# CHERP Uncharacterized protein, Gallus gallus

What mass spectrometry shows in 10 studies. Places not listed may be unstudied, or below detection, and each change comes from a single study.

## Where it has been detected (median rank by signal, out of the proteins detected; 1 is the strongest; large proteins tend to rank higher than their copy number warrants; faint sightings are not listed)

midbrain; #790 of 5800 (1 study)
bursa of Fabricius (Gallus gallus with Reticuloendotheliosis virus); #810 of 5600 (1 study)
DT40 cells; #1200 of 5100 (2 studies)
chondrogenic micromass culture; #1500 of 5900 (1 study)
liver; #1900 of 5300 (1 study)
embryonic fibroblasts; #1500 of 2300 (1 study)
brain; #2600 of 6300 (1 study)

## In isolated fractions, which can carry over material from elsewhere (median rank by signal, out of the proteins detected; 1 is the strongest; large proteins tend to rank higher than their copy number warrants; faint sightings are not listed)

DT40 cells, chromatin; #420 of 4200 (1 study)

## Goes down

day 15 vs day 1 of chondrogenic culture, in chondrogenic micromass cultures from chicken embryonic limb bud chondroprogenitor cells: 3.4-fold (n=3)
day 6 vs day 1 of chondrogenic culture, in chondrogenic micromass cultures from chicken embryonic limb bud chondroprogenitor cells: 3.6-fold (n=3)

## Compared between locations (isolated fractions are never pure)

migrasomes (collagen) vs cell body, in Gallus gallus embryo cells: 2-fold lower (n=3)
migrasomes (trypsin) vs cell body, in Gallus gallus embryo cells: 2.3-fold lower (n=2)

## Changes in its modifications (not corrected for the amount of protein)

S835 phosphorylation (F1NDZ9): diapause (cold storage at 16 °C for about a week) vs fresh, in chicken embryos (blastoderm): 1.5-fold lower (n=3)
S835 phosphorylation (F1NDZ9): 4 h incubation at 37.8 °C vs diapause, in chicken embryos (blastoderm): 2.5-fold higher (n=3)
S920+T922 phosphorylation (F1NDZ9): diapause (cold storage at 16 °C for about a week) vs fresh, in chicken embryos (blastoderm): 1.5-fold higher (n=3)
S920+T922 phosphorylation (F1NDZ9): 4 h incubation at 37.8 °C vs diapause, in chicken embryos (blastoderm): 1.5-fold lower (n=3)